Tc00.1047053508781.110 – 2-oxoisovalerate dehydrogenase subunit alpha in Trypanosoma cruzi

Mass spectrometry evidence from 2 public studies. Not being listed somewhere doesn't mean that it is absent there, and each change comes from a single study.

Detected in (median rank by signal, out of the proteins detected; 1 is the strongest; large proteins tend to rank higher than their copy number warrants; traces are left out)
epimastigotes | rank 1400 of 7500 (1 study)
cultured cells | rank 1200 of 1900 (1 study)
trypomastigotes | rank 2100 of 3400 (1 study)